Dmel\CG13991, Uncharacterized protein, Drosophila melanogaster

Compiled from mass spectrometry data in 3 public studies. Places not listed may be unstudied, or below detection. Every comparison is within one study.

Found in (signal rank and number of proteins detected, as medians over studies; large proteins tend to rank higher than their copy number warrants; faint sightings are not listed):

- testis	#1800 of 5700 (1 study)

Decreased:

- P. entomophila infection (16 h) vs uninfected — dissected guts of adult female Drosophila melanogaster — 3.2x (n=5)
- salm knockdown vs wild type — indirect flight muscles of adult Drosophila melanogaster — 1.7x (n=2)

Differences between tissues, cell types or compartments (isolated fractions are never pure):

- jump muscle vs flight muscle — Drosophila melanogaster — 3.7x lower (n=2)